## Protocadherin beta-6 (Pcdhb6), Mus musculus

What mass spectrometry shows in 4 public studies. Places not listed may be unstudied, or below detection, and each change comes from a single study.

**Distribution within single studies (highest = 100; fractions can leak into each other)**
- fractions of 4T1 cells: small extracellular vesicles 100, large extracellular vesicles 12

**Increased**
- decellularized extracellular matrix of colon from mice | DSS colitis day 80 vs healthy | quantified only in DSS day 80 (n=5)
- right ventricle of mice | Pkp2 conditional knockout vs control | 1.4-fold (n=5)

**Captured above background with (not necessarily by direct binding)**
- primary hippocampal neurons from wild-type neonatal mice cultured to DIV12, biotinylated by antibody-guided proximity labeling | anti-IgLON5 antibody-induced IgLON5 cluster proximity labeling vs control IgG labeling | quantified only in anti-IgLON5 (n=4)